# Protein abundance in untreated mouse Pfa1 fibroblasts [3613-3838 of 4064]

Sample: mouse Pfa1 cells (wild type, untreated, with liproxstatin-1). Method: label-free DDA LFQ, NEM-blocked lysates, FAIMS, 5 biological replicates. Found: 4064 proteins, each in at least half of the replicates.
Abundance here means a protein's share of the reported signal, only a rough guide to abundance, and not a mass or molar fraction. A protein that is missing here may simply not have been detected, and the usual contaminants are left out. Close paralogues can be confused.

{"Rank": 3613, "Symbol": "P3h4", "Protein name": "Endoplasmic reticulum protein SC65", "Share (ppm)": 8.9}
{"Rank": 3614, "Symbol": "Ccdc97", "Protein name": "Coiled-coil domain-containing protein 97", "Share (ppm)": 8.9}
{"Rank": 3615, "Symbol": "Dido1", "Protein name": "Death-inducer obliterator 1", "Share (ppm)": 8.9}
{"Rank": 3616, "Symbol": "Bcs1l", "Protein name": "Mitochondrial chaperone BCS1", "Share (ppm)": 8.8}
{"Rank": 3617, "Symbol": "Tssc4", "Protein name": "U5 small nuclear ribonucleoprotein TSSC4", "Share (ppm)": 8.8}
{"Rank": 3618, "Symbol": "Sptlc2", "Protein name": "Serine palmitoyltransferase 2", "Share (ppm)": 8.8}
{"Rank": 3619, "Symbol": "Nek9", "Protein name": "Serine/threonine-protein kinase Nek9", "Share (ppm)": 8.8}
{"Rank": 3620, "Symbol": "Riok1", "Protein name": "Serine/threonine-protein kinase RIO1", "Share (ppm)": 8.8}
{"Rank": 3621, "Symbol": "Arhgap23", "Protein name": "Rho GTPase-activating protein 23", "Share (ppm)": 8.8}
{"Rank": 3622, "Symbol": "Ric1", "Protein name": "Guanine nucleotide exchange factor subunit RIC1", "Share (ppm)": 8.8}
{"Rank": 3623, "Symbol": "Agap3", "Protein name": "Arf-GAP with GTPase, ANK repeat and PH domain-containing protein 3", "Share (ppm)": 8.8}
{"Rank": 3624, "Symbol": "Rbbp6", "Protein name": "E3 ubiquitin-protein ligase RBBP6", "Share (ppm)": 8.7}
{"Rank": 3625, "Symbol": "Spin1", "Protein name": "Spindlin-1", "Share (ppm)": 8.7}
{"Rank": 3626, "Symbol": "Tcf12", "Protein name": "Transcription factor 12", "Share (ppm)": 8.7}
{"Rank": 3627, "Symbol": "Agl", "Protein name": "Glycogen debranching enzyme", "Share (ppm)": 8.7}
{"Rank": 3628, "Symbol": "Ccdc50", "Protein name": "Coiled-coil domain-containing protein 50", "Share (ppm)": 8.7}
{"Rank": 3629, "Symbol": "Mlst8", "Protein name": "Target of rapamycin complex subunit LST8", "Share (ppm)": 8.7}
{"Rank": 3630, "Symbol": "Wbp4", "Protein name": "WW domain-binding protein 4", "Share (ppm)": 8.6}
{"Rank": 3631, "Symbol": "Tmem131", "Protein name": "Transmembrane protein 131", "Share (ppm)": 8.6}
{"Rank": 3632, "Symbol": "Hexb", "Protein name": "Beta-hexosaminidase subunit beta", "Share (ppm)": 8.6}
{"Rank": 3633, "Symbol": "Mrps5", "Protein name": "Small ribosomal subunit protein uS5m", "Share (ppm)": 8.6}
{"Rank": 3634, "Symbol": "Ccdc25", "Protein name": "Coiled-coil domain-containing protein 25", "Share (ppm)": 8.6}
{"Rank": 3635, "Symbol": "Sufu", "Protein name": "Suppressor of fused homolog", "Share (ppm)": 8.6}
{"Rank": 3636, "Symbol": "Znf148", "Protein name": "Zinc finger protein 148", "Share (ppm)": 8.5}
{"Rank": 3637, "Symbol": "Ldlr", "Protein name": "Low-density lipoprotein receptor", "Share (ppm)": 8.5}
{"Rank": 3638, "Symbol": "Dgcr8", "Protein name": "Microprocessor complex subunit DGCR8", "Share (ppm)": 8.5}
{"Rank": 3639, "Symbol": "Isoc2a", "Protein name": "Isochorismatase domain-containing protein 2A", "Share (ppm)": 8.5}
{"Rank": 3640, "Symbol": "Pml", "Protein name": "Protein PML", "Share (ppm)": 8.5}
{"Rank": 3641, "Symbol": "Ston1", "Protein name": "Stonin-1", "Share (ppm)": 8.5}
{"Rank": 3642, "Symbol": "Polr3h", "Protein name": "DNA-directed RNA polymerase III subunit RPC8", "Share (ppm)": 8.5}
{"Rank": 3643, "Symbol": "Q91V76", "Protein name": "Ester hydrolase C11orf54 homolog", "Share (ppm)": 8.4}
{"Rank": 3644, "Symbol": "Nudt9", "Protein name": "ADP-ribose pyrophosphatase, mitochondrial", "Share (ppm)": 8.4}
{"Rank": 3645, "Symbol": "Hsd17b7", "Protein name": "3-keto-steroid reductase/17-beta-hydroxysteroid dehydrogenase 7", "Share (ppm)": 8.4}
{"Rank": 3646, "Symbol": "Gsdmd", "Protein name": "Gasdermin-D", "Share (ppm)": 8.4}
{"Rank": 3647, "Symbol": "Skic3", "Protein name": "Superkiller complex protein 3", "Share (ppm)": 8.4}
{"Rank": 3648, "Symbol": "Rars2", "Protein name": "Probable arginine--tRNA ligase, mitochondrial", "Share (ppm)": 8.4}
{"Rank": 3649, "Symbol": "Pex19", "Protein name": "Peroxisomal biogenesis factor 19", "Share (ppm)": 8.4}
{"Rank": 3650, "Symbol": "Peak1", "Protein name": "Inactive tyrosine-protein kinase PEAK1", "Share (ppm)": 8.4}
{"Rank": 3651, "Symbol": "Pxdn", "Protein name": "Peroxidasin homolog", "Share (ppm)": 8.3}
{"Rank": 3652, "Symbol": "Prorp", "Protein name": "Mitochondrial ribonuclease P catalytic subunit", "Share (ppm)": 8.3}
{"Rank": 3653, "Symbol": "Tex30", "Protein name": "Testis-expressed protein 30", "Share (ppm)": 8.3}
{"Rank": 3654, "Symbol": "Cbx8", "Protein name": "Chromobox protein homolog 8", "Share (ppm)": 8.2}
{"Rank": 3655, "Symbol": "Cfap418", "Protein name": "Cilia- and flagella-associated protein 418", "Share (ppm)": 8.2}
{"Rank": 3656, "Symbol": "Obsl1", "Protein name": "Obscurin-like protein 1", "Share (ppm)": 8.2}
{"Rank": 3657, "Symbol": "Runx3", "Protein name": "Runt-related transcription factor 3", "Share (ppm)": 8.2}
{"Rank": 3658, "Symbol": "Mxra7", "Protein name": "Matrix-remodeling-associated protein 7", "Share (ppm)": 8.2}
{"Rank": 3659, "Symbol": "Rcor2", "Protein name": "REST corepressor 2", "Share (ppm)": 8.2}
{"Rank": 3660, "Symbol": "Asf1b", "Protein name": "Histone chaperone ASF1B", "Share (ppm)": 8.2}
{"Rank": 3661, "Symbol": "Fbxo6", "Protein name": "F-box only protein 6", "Share (ppm)": 8.2}
{"Rank": 3662, "Symbol": "Optn", "Protein name": "Optineurin", "Share (ppm)": 8.2}
{"Rank": 3663, "Symbol": "Elf2", "Protein name": "ETS-related transcription factor Elf-2", "Share (ppm)": 8.2}
{"Rank": 3664, "Symbol": "Golga1", "Protein name": "Golgin subfamily A member 1", "Share (ppm)": 8.1}
{"Rank": 3665, "Symbol": "Synj1", "Protein name": "Synaptojanin-1", "Share (ppm)": 8.1}
{"Rank": 3666, "Symbol": "Arid2", "Protein name": "AT-rich interactive domain-containing protein 2", "Share (ppm)": 8.1}
{"Rank": 3667, "Symbol": "Nmi", "Protein name": "N-myc-interactor", "Share (ppm)": 8.1}
{"Rank": 3668, "Symbol": "Smad4", "Protein name": "Mothers against decapentaplegic homolog 4", "Share (ppm)": 8.1}
{"Rank": 3669, "Symbol": "Ptpn9", "Protein name": "Tyrosine-protein phosphatase non-receptor type 9", "Share (ppm)": 8.1}
{"Rank": 3670, "Symbol": "Cotl1", "Protein name": "Coactosin-like protein", "Share (ppm)": 8.1}
{"Rank": 3671, "Symbol": "Vps16", "Protein name": "Vacuolar protein sorting-associated protein 16 homolog", "Share (ppm)": 8.1}
{"Rank": 3672, "Symbol": "Gmppa", "Protein name": "Mannose-1-phosphate guanylyltransferase regulatory subunit alpha", "Share (ppm)": 8.1}
{"Rank": 3673, "Symbol": "Plcd3", "Protein name": "1-phosphatidylinositol 4,5-bisphosphate phosphodiesterase delta-3", "Share (ppm)": 8.1}
{"Rank": 3674, "Symbol": "5730455P16Rik", "Protein name": "Protein Njmu-R1", "Share (ppm)": 8}
{"Rank": 3675, "Symbol": "Ndufa10", "Protein name": "NADH dehydrogenase [ubiquinone] 1 alpha subcomplex subunit 10, mitochondrial", "Share (ppm)": 8}
{"Rank": 3676, "Symbol": "Hars2", "Protein name": "Histidine--tRNA ligase, mitochondrial", "Share (ppm)": 8}
{"Rank": 3677, "Symbol": "Notch2", "Protein name": "Neurogenic locus notch homolog protein 2", "Share (ppm)": 8}
{"Rank": 3678, "Symbol": "Phldb2", "Protein name": "Pleckstrin homology-like domain family B member 2", "Share (ppm)": 8}
{"Rank": 3679, "Symbol": "Stx8", "Protein name": "Syntaxin-8", "Share (ppm)": 8}
{"Rank": 3680, "Symbol": "Erbin", "Protein name": "Erbin", "Share (ppm)": 8}
{"Rank": 3681, "Symbol": "Trip4", "Protein name": "Activating signal cointegrator 1", "Share (ppm)": 8}
{"Rank": 3682, "Symbol": "Mcfd2", "Protein name": "Multiple coagulation factor deficiency protein 2 homolog", "Share (ppm)": 8}
{"Rank": 3683, "Symbol": "Cdk5rap3", "Protein name": "CDK5 regulatory subunit-associated protein 3", "Share (ppm)": 7.9}
{"Rank": 3684, "Symbol": "Cdipt", "Protein name": "CDP-diacylglycerol--inositol 3-phosphatidyltransferase", "Share (ppm)": 7.9}
{"Rank": 3685, "Symbol": "Ap4e1", "Protein name": "AP-4 complex subunit epsilon-1", "Share (ppm)": 7.9}
{"Rank": 3686, "Symbol": "Xrcc1", "Protein name": "DNA repair protein XRCC1", "Share (ppm)": 7.9}
{"Rank": 3687, "Symbol": "Cst3", "Protein name": "Cystatin-C", "Share (ppm)": 7.9}
{"Rank": 3688, "Symbol": "Eci2/Eci3", "Protein name": "Enoyl-CoA delta isomerase 2", "Share (ppm)": 7.9}
{"Rank": 3689, "Symbol": "Msrb3", "Protein name": "Methionine-R-sulfoxide reductase B3, mitochondrial", "Share (ppm)": 7.8}
{"Rank": 3690, "Symbol": "Ppie", "Protein name": "Peptidyl-prolyl cis-trans isomerase E", "Share (ppm)": 7.8}
{"Rank": 3691, "Symbol": "Uaca", "Protein name": "Uveal autoantigen with coiled-coil domains and ankyrin repeats", "Share (ppm)": 7.8}
{"Rank": 3692, "Symbol": "Ehbp1l1", "Protein name": "EH domain-binding protein 1-like protein 1", "Share (ppm)": 7.8}
{"Rank": 3693, "Symbol": "Ctsa", "Protein name": "Lysosomal protective protein", "Share (ppm)": 7.8}
{"Rank": 3694, "Symbol": "Atad5", "Protein name": "ATPase family AAA domain-containing protein 5", "Share (ppm)": 7.8}
{"Rank": 3695, "Symbol": "Dnm1", "Protein name": "Dynamin-1", "Share (ppm)": 7.7}
{"Rank": 3696, "Symbol": "Zwilch", "Protein name": "Protein zwilch homolog", "Share (ppm)": 7.7}
{"Rank": 3697, "Symbol": "Piezo1", "Protein name": "Piezo-type mechanosensitive ion channel component 1", "Share (ppm)": 7.7}
{"Rank": 3698, "Symbol": "Lrch4", "Protein name": "Leucine-rich repeat and calponin homology domain-containing protein 4", "Share (ppm)": 7.7}
{"Rank": 3699, "Symbol": "Zswim8", "Protein name": "Zinc finger SWIM domain-containing protein 8", "Share (ppm)": 7.7}
{"Rank": 3700, "Symbol": "Rbm6", "Protein name": "RNA binding motif protein 6", "Share (ppm)": 7.7}
{"Rank": 3701, "Symbol": "Utp14b", "Protein name": "U3 small nucleolar RNA-associated protein 14 homolog B", "Share (ppm)": 7.6}
{"Rank": 3702, "Symbol": "Acsl5", "Protein name": "Long-chain-fatty-acid--CoA ligase 5", "Share (ppm)": 7.6}
{"Rank": 3703, "Symbol": "Actr5", "Protein name": "Actin-related protein 5", "Share (ppm)": 7.6}
{"Rank": 3704, "Symbol": "Rbl1", "Protein name": "Retinoblastoma-like protein 1", "Share (ppm)": 7.5}
{"Rank": 3705, "Symbol": "Urm1", "Protein name": "Ubiquitin-related modifier 1", "Share (ppm)": 7.5}
{"Rank": 3706, "Symbol": "Srfbp1", "Protein name": "Serum response factor-binding protein 1", "Share (ppm)": 7.5}
{"Rank": 3707, "Symbol": "Sass6", "Protein name": "Spindle assembly abnormal protein 6 homolog", "Share (ppm)": 7.5}
{"Rank": 3708, "Symbol": "Naa30", "Protein name": "N-alpha-acetyltransferase 30", "Share (ppm)": 7.5}
{"Rank": 3709, "Symbol": "Ythdc2", "Protein name": "3'-5' RNA helicase YTHDC2", "Share (ppm)": 7.5}
{"Rank": 3710, "Symbol": "Znf330", "Protein name": "Zinc finger protein 330", "Share (ppm)": 7.4}
{"Rank": 3711, "Symbol": "Diaph3", "Protein name": "Protein diaphanous homolog 3", "Share (ppm)": 7.4}
{"Rank": 3712, "Symbol": "Rtf2", "Protein name": "Replication termination factor 2", "Share (ppm)": 7.4}
{"Rank": 3713, "Symbol": "Sbf1", "Protein name": "Myotubularin-related protein 5", "Share (ppm)": 7.4}
{"Rank": 3714, "Symbol": "Tbc1d22a", "Protein name": "TBC1 domain family member 22A", "Share (ppm)": 7.4}
{"Rank": 3715, "Symbol": "Cenpi", "Protein name": "Centromere protein I", "Share (ppm)": 7.4}
{"Rank": 3716, "Symbol": "Lrba", "Protein name": "Lipopolysaccharide-responsive and beige-like anchor protein", "Share (ppm)": 7.4}
{"Rank": 3717, "Symbol": "Mgat2", "Protein name": "Alpha-1,6-mannosyl-glycoprotein 2-beta-N-acetylglucosaminyltransferase", "Share (ppm)": 7.4}
{"Rank": 3718, "Symbol": "Nelfcd", "Protein name": "Negative elongation factor D", "Share (ppm)": 7.4}
{"Rank": 3719, "Symbol": "Htt", "Protein name": "Huntingtin", "Share (ppm)": 7.4}
{"Rank": 3720, "Symbol": "Gli3", "Protein name": "Transcriptional activator GLI3", "Share (ppm)": 7.3}
{"Rank": 3721, "Symbol": "Dcaf1", "Protein name": "DDB1- and CUL4-associated factor 1", "Share (ppm)": 7.3}
{"Rank": 3722, "Symbol": "Eml2", "Protein name": "Echinoderm microtubule-associated protein-like 2", "Share (ppm)": 7.3}
{"Rank": 3723, "Symbol": "Ubap1", "Protein name": "Ubiquitin-associated protein 1", "Share (ppm)": 7.3}
{"Rank": 3724, "Symbol": "Polr3b", "Protein name": "DNA-directed RNA polymerase III subunit RPC2", "Share (ppm)": 7.3}
{"Rank": 3725, "Symbol": "Cep43", "Protein name": "Centrosomal protein 43", "Share (ppm)": 7.3}
{"Rank": 3726, "Symbol": "Tars3", "Protein name": "Threonine--tRNA ligase 2, cytoplasmic", "Share (ppm)": 7.3}
{"Rank": 3727, "Symbol": "Tmem30a", "Protein name": "Cell cycle control protein 50A", "Share (ppm)": 7.3}
{"Rank": 3728, "Symbol": "Nherf2", "Protein name": "Na(+)/H(+) exchange regulatory cofactor NHE-RF2", "Share (ppm)": 7.3}
{"Rank": 3729, "Symbol": "Rad51", "Protein name": "DNA repair protein RAD51 homolog 1", "Share (ppm)": 7.2}
{"Rank": 3730, "Symbol": "Pou2f1/Pou2f2/Pou2f3", "Protein name": "POU domain, class 2, transcription factor 1", "Share (ppm)": 7.2}
{"Rank": 3731, "Symbol": "Cask", "Protein name": "Peripheral plasma membrane protein CASK", "Share (ppm)": 7.2}
{"Rank": 3732, "Symbol": "Aup1", "Protein name": "Lipid droplet-regulating VLDL assembly factor AUP1", "Share (ppm)": 7.2}
{"Rank": 3733, "Symbol": "Osbpl11", "Protein name": "Oxysterol-binding protein-related protein 11", "Share (ppm)": 7.2}
{"Rank": 3734, "Symbol": "Nmral1", "Protein name": "NmrA-like family domain-containing protein 1", "Share (ppm)": 7.2}
{"Rank": 3735, "Symbol": "Usp4", "Protein name": "Ubiquitin carboxyl-terminal hydrolase 4", "Share (ppm)": 7.1}
{"Rank": 3736, "Symbol": "Cd2bp2", "Protein name": "CD2 antigen cytoplasmic tail-binding protein 2", "Share (ppm)": 7.1}
{"Rank": 3737, "Symbol": "Pfn2", "Protein name": "Profilin-2", "Share (ppm)": 7.1}
{"Rank": 3738, "Symbol": "Zyg11b", "Protein name": "Protein zyg-11 homolog B", "Share (ppm)": 7.1}
{"Rank": 3739, "Symbol": "Tdp2", "Protein name": "Tyrosyl-DNA phosphodiesterase 2", "Share (ppm)": 7.1}
{"Rank": 3740, "Symbol": "Itsn2", "Protein name": "Intersectin-2", "Share (ppm)": 7.1}
{"Rank": 3741, "Symbol": "Zfand2b", "Protein name": "AN1-type zinc finger protein 2B", "Share (ppm)": 7.1}
{"Rank": 3742, "Symbol": "Pygo2", "Protein name": "Pygopus 2", "Share (ppm)": 7.1}
{"Rank": 3743, "Symbol": "Nelfe", "Protein name": "Negative elongation factor E", "Share (ppm)": 7.1}
{"Rank": 3744, "Symbol": "Med4", "Protein name": "Mediator of RNA polymerase II transcription subunit 4", "Share (ppm)": 7}
{"Rank": 3745, "Symbol": "Haus4", "Protein name": "HAUS augmin-like complex subunit 4", "Share (ppm)": 7}
{"Rank": 3746, "Symbol": "Mbd2", "Protein name": "Methyl-CpG-binding domain protein 2", "Share (ppm)": 7}
{"Rank": 3747, "Symbol": "Atg16l1", "Protein name": "Autophagy-related protein 16-1", "Share (ppm)": 7}
{"Rank": 3748, "Symbol": "Suox", "Protein name": "Sulfite oxidase, mitochondrial", "Share (ppm)": 6.9}
{"Rank": 3749, "Symbol": "Gtf2h4", "Protein name": "General transcription factor IIH subunit 4", "Share (ppm)": 6.9}
{"Rank": 3750, "Symbol": "Ranbp10", "Protein name": "Ran-binding protein 10", "Share (ppm)": 6.9}
{"Rank": 3751, "Symbol": "Klc2", "Protein name": "Kinesin light chain 2", "Share (ppm)": 6.9}
{"Rank": 3752, "Symbol": "Rab11fip1", "Protein name": "Rab11 family-interacting protein 1", "Share (ppm)": 6.8}
{"Rank": 3753, "Symbol": "Cars2", "Protein name": "Probable cysteine--tRNA ligase, mitochondrial", "Share (ppm)": 6.8}
{"Rank": 3754, "Symbol": "Mrpl44", "Protein name": "Large ribosomal subunit protein mL44", "Share (ppm)": 6.8}
{"Rank": 3755, "Symbol": "Kri1", "Protein name": "Protein KRI1 homolog", "Share (ppm)": 6.8}
{"Rank": 3756, "Symbol": "Spast", "Protein name": "Spastin", "Share (ppm)": 6.7}
{"Rank": 3757, "Symbol": "Reep6", "Protein name": "Receptor expression-enhancing protein 6", "Share (ppm)": 6.7}
{"Rank": 3758, "Symbol": "Lin54", "Protein name": "Protein lin-54 homolog", "Share (ppm)": 6.7}
{"Rank": 3759, "Symbol": "Hip1r", "Protein name": "Huntingtin-interacting protein 1-related protein", "Share (ppm)": 6.7}
{"Rank": 3760, "Symbol": "Manbal", "Protein name": "Protein MANBAL", "Share (ppm)": 6.7}
{"Rank": 3761, "Symbol": "Fbxo4", "Protein name": "F-box only protein 4", "Share (ppm)": 6.7}
{"Rank": 3762, "Symbol": "Wdr91", "Protein name": "WD repeat-containing protein 91", "Share (ppm)": 6.7}
{"Rank": 3763, "Symbol": "Gcdh", "Protein name": "Glutaryl-CoA dehydrogenase, mitochondrial", "Share (ppm)": 6.7}
{"Rank": 3764, "Symbol": "Rpp14", "Protein name": "Ribonuclease P protein subunit p14", "Share (ppm)": 6.6}
{"Rank": 3765, "Symbol": "Scarb2", "Protein name": "Lysosome membrane protein 2", "Share (ppm)": 6.6}
{"Rank": 3766, "Symbol": "Fbxw11/Btrc", "Protein name": "F-box/WD repeat-containing protein 11", "Share (ppm)": 6.6}
{"Rank": 3767, "Symbol": "Zfpl1", "Protein name": "Zinc finger protein-like 1", "Share (ppm)": 6.6}
{"Rank": 3768, "Symbol": "Herc2", "Protein name": "E3 ubiquitin-protein ligase HERC2", "Share (ppm)": 6.6}
{"Rank": 3769, "Symbol": "Gltp", "Protein name": "Glycolipid transfer protein", "Share (ppm)": 6.6}
{"Rank": 3770, "Symbol": "Sephs2", "Protein name": "Selenide, water dikinase 2", "Share (ppm)": 6.6}
{"Rank": 3771, "Symbol": "Pxn", "Protein name": "Paxillin", "Share (ppm)": 6.6}
{"Rank": 3772, "Symbol": "Atpsckmt", "Protein name": "ATP synthase subunit C lysine N-methyltransferase", "Share (ppm)": 6.6}
{"Rank": 3773, "Symbol": "Sumf1", "Protein name": "Formylglycine-generating enzyme", "Share (ppm)": 6.6}
{"Rank": 3774, "Symbol": "Spc24", "Protein name": "Kinetochore protein Spc24", "Share (ppm)": 6.5}
{"Rank": 3775, "Symbol": "Rptor", "Protein name": "Regulatory-associated protein of mTOR", "Share (ppm)": 6.5}
{"Rank": 3776, "Symbol": "Telo2", "Protein name": "Telomere length regulation protein TEL2 homolog", "Share (ppm)": 6.5}
{"Rank": 3777, "Symbol": "Haus6", "Protein name": "HAUS augmin-like complex, subunit 6", "Share (ppm)": 6.5}
{"Rank": 3778, "Symbol": "Toe1", "Protein name": "Target of EGR1 protein 1", "Share (ppm)": 6.5}
{"Rank": 3779, "Symbol": "Wdr81", "Protein name": "WD repeat-containing protein 81", "Share (ppm)": 6.4}
{"Rank": 3780, "Symbol": "Rbsn", "Protein name": "Rabenosyn-5", "Share (ppm)": 6.4}
{"Rank": 3781, "Symbol": "Snx33", "Protein name": "Sorting nexin-33", "Share (ppm)": 6.4}
{"Rank": 3782, "Symbol": "Gnptg", "Protein name": "N-acetylglucosamine-1-phosphotransferase subunit gamma", "Share (ppm)": 6.4}
{"Rank": 3783, "Symbol": "Rras", "Protein name": "Ras-related protein R-Ras", "Share (ppm)": 6.4}
{"Rank": 3784, "Symbol": "Twnk", "Protein name": "Twinkle mtDNA helicase", "Share (ppm)": 6.4}
{"Rank": 3785, "Symbol": "Taf1", "Protein name": "Transcription initiation factor TFIID subunit 1", "Share (ppm)": 6.4}
{"Rank": 3786, "Symbol": "Tspan6", "Protein name": "Tetraspanin-6", "Share (ppm)": 6.4}
{"Rank": 3787, "Symbol": "Mcrs1", "Protein name": "Microspherule protein 1", "Share (ppm)": 6.4}
{"Rank": 3788, "Symbol": "Acbd5", "Protein name": "Acyl-CoA-binding domain-containing protein 5", "Share (ppm)": 6.4}
{"Rank": 3789, "Symbol": "Smcr8", "Protein name": "Guanine nucleotide exchange protein SMCR8", "Share (ppm)": 6.4}
{"Rank": 3790, "Symbol": "Zbtb7a", "Protein name": "Zinc finger and BTB domain-containing protein 7A", "Share (ppm)": 6.3}
{"Rank": 3791, "Symbol": "Amotl2", "Protein name": "Angiomotin-like protein 2", "Share (ppm)": 6.3}
{"Rank": 3792, "Symbol": "Lamtor3", "Protein name": "Ragulator complex protein LAMTOR3", "Share (ppm)": 6.3}
{"Rank": 3793, "Symbol": "Naaa", "Protein name": "N-acylethanolamine-hydrolyzing acid amidase", "Share (ppm)": 6.3}
{"Rank": 3794, "Symbol": "Fam133b", "Protein name": "Protein FAM133B", "Share (ppm)": 6.3}
{"Rank": 3795, "Symbol": "Srgap3", "Protein name": "SLIT-ROBO Rho GTPase-activating protein 3", "Share (ppm)": 6.3}
{"Rank": 3796, "Symbol": "Gtf3c2", "Protein name": "General transcription factor 3C polypeptide 2", "Share (ppm)": 6.3}
{"Rank": 3797, "Symbol": "Tbc1d4", "Protein name": "TBC1 domain family member 4", "Share (ppm)": 6.3}
{"Rank": 3798, "Symbol": "Nelfb", "Protein name": "Negative elongation factor B", "Share (ppm)": 6.3}
{"Rank": 3799, "Symbol": "Isg20l2", "Protein name": "Interferon-stimulated 20 kDa exonuclease-like 2", "Share (ppm)": 6.3}
{"Rank": 3800, "Symbol": "Exoc7", "Protein name": "Exocyst complex component 7", "Share (ppm)": 6.2}
{"Rank": 3801, "Symbol": "Gatd1", "Protein name": "Glutamine amidotransferase-like class 1 domain-containing protein 1", "Share (ppm)": 6.2}
{"Rank": 3802, "Symbol": "Nfat5", "Protein name": "MKIAA0827 protein", "Share (ppm)": 6.2}
{"Rank": 3803, "Symbol": "Bend3", "Protein name": "BEN domain-containing protein 3", "Share (ppm)": 6.2}
{"Rank": 3804, "Symbol": "Mapk8ip3", "Protein name": "C-Jun-amino-terminal kinase-interacting protein 3", "Share (ppm)": 6.2}
{"Rank": 3805, "Symbol": "Chka", "Protein name": "Choline kinase alpha", "Share (ppm)": 6.2}
{"Rank": 3806, "Symbol": "L2hgdh", "Protein name": "L-2-hydroxyglutarate dehydrogenase, mitochondrial", "Share (ppm)": 6.2}
{"Rank": 3807, "Symbol": "Kif13b", "Protein name": "Kinesin-like protein", "Share (ppm)": 6.2}
{"Rank": 3808, "Symbol": "Ccdc93", "Protein name": "Coiled-coil domain-containing protein 93", "Share (ppm)": 6.2}
{"Rank": 3809, "Symbol": "Akap13", "Protein name": "A-kinase anchor protein 13", "Share (ppm)": 6.1}
{"Rank": 3810, "Symbol": "Mccc2", "Protein name": "Methylcrotonoyl-CoA carboxylase beta chain, mitochondrial", "Share (ppm)": 6.1}
{"Rank": 3811, "Symbol": "Clptm1l", "Protein name": "Lipid scramblase CLPTM1L", "Share (ppm)": 6.1}
{"Rank": 3812, "Symbol": "Ppef1", "Protein name": "Serine/threonine-protein phosphatase with EF-hands 1", "Share (ppm)": 6.1}
{"Rank": 3813, "Symbol": "Egln1", "Protein name": "Egl nine homolog 1", "Share (ppm)": 6.1}
{"Rank": 3814, "Symbol": "Foxp4", "Protein name": "Forkhead box protein P4", "Share (ppm)": 6.1}
{"Rank": 3815, "Symbol": "Pik3c3", "Protein name": "Phosphatidylinositol 3-kinase catalytic subunit type 3", "Share (ppm)": 6.1}
{"Rank": 3816, "Symbol": "Agpat4", "Protein name": "1-acyl-sn-glycerol-3-phosphate acyltransferase delta", "Share (ppm)": 6}
{"Rank": 3817, "Symbol": "Chmp6", "Protein name": "Charged multivesicular body protein 6", "Share (ppm)": 6}
{"Rank": 3818, "Symbol": "Sh3glb2", "Protein name": "Endophilin-B2", "Share (ppm)": 6}
{"Rank": 3819, "Symbol": "Fiz1", "Protein name": "Flt3-interacting zinc finger protein 1", "Share (ppm)": 6}
{"Rank": 3820, "Symbol": "Ggcx", "Protein name": "Vitamin K-dependent gamma-carboxylase", "Share (ppm)": 6}
{"Rank": 3821, "Symbol": "Kdm2a", "Protein name": "Lysine-specific demethylase 2A", "Share (ppm)": 6}
{"Rank": 3822, "Symbol": "Med23", "Protein name": "Mediator of RNA polymerase II transcription subunit 23", "Share (ppm)": 6}
{"Rank": 3823, "Symbol": "Rbpms2", "Protein name": "RNA-binding protein with multiple splicing 2", "Share (ppm)": 6}
{"Rank": 3824, "Symbol": "Snx18", "Protein name": "Sorting nexin-18", "Share (ppm)": 5.9}
{"Rank": 3825, "Symbol": "Rps6ka4", "Protein name": "Ribosomal protein S6 kinase alpha-4", "Share (ppm)": 5.9}
{"Rank": 3826, "Symbol": "Fsaf1", "Protein name": "40S small subunit processome assembly factor 1", "Share (ppm)": 5.9}
{"Rank": 3827, "Symbol": "Parp3", "Protein name": "Protein mono-ADP-ribosyltransferase PARP3", "Share (ppm)": 5.9}
{"Rank": 3828, "Symbol": "Tyw1", "Protein name": "S-adenosyl-L-methionine-dependent tRNA 4-demethylwyosine synthase TYW1", "Share (ppm)": 5.9}
{"Rank": 3829, "Symbol": "Git2", "Protein name": "ARF GTPase-activating protein GIT2", "Share (ppm)": 5.9}
{"Rank": 3830, "Symbol": "Mark3/Mark1", "Protein name": "MAP/microtubule affinity-regulating kinase 3", "Share (ppm)": 5.8}
{"Rank": 3831, "Symbol": "Selenos", "Protein name": "Selenoprotein S", "Share (ppm)": 5.8}
{"Rank": 3832, "Symbol": "F3", "Protein name": "Tissue factor", "Share (ppm)": 5.8}
{"Rank": 3833, "Symbol": "Exoc3", "Protein name": "Exocyst complex component 3", "Share (ppm)": 5.8}
{"Rank": 3834, "Symbol": "Elmo2", "Protein name": "Engulfment and cell motility protein 2", "Share (ppm)": 5.8}
{"Rank": 3835, "Symbol": "Tefm", "Protein name": "Transcription elongation factor, mitochondrial", "Share (ppm)": 5.8}
{"Rank": 3836, "Symbol": "Dph1", "Protein name": "2-(3-amino-3-carboxypropyl)histidine synthase subunit 1", "Share (ppm)": 5.8}
{"Rank": 3837, "Symbol": "Hook2", "Protein name": "Protein Hook homolog 2", "Share (ppm)": 5.8}
{"Rank": 3838, "Symbol": "Skp2", "Protein name": "S-phase kinase-associated protein 2", "Share (ppm)": 5.8}